ccdB – Protein CcdB in Bacillus subtilis [P45709]

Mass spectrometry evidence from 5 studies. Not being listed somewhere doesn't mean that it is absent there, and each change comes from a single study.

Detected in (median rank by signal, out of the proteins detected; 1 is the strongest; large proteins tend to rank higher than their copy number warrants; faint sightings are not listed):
spores and germinating cells  #850 of 1500 (1 study)
cultured cells  #990 of 1800 (3 studies, 660 to 1100)
pellicle biofilm  #1600 of 2500 (1 study)

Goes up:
75 g/L surfactin (10 min) vs untreated — Bacillus subtilis strain 168 (KM0) cells grown in mineral salt medium — 1.7x (n=3)

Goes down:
ymcA deletion vs wild type, before heat shock — Bacillus subtilis cultures grown in LB medium at 37 °C — 2.3x (n=3)
ymcA deletion vs wild type, late exponential phase — Bacillus subtilis 168 cells grown in LB — 1.5x (n=4)
20 h vs 8 h of biofilm growth — pellicle biofilm of Bacillus subtilis NCIB 3610 — 1.7x (n=3)
32 h vs 8 h of biofilm growth — pellicle biofilm of Bacillus subtilis NCIB 3610 — 1.5x (n=3)